## MAP kinase-activating death domain protein (aex-3), Caenorhabditis elegans

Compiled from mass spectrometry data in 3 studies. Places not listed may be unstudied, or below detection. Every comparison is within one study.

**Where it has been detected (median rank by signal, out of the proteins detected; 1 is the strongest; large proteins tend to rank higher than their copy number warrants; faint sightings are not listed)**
- whole body — no. 1500 of 5500 (2 studies, 370 to 2600)

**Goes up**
- day 5 vs day 1 of adulthood, wild type — whole adult C. elegans worms — 2.7-fold (n=4)

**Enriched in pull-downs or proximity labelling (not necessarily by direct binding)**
- DAF-16::TurboID pull-down vs control line pull-down, wild-type background — streptavidin pull-downs of biotinylated proteins from whole Caenorhabditis elegans animals — quantified only in DAF-16 wild type (n=3)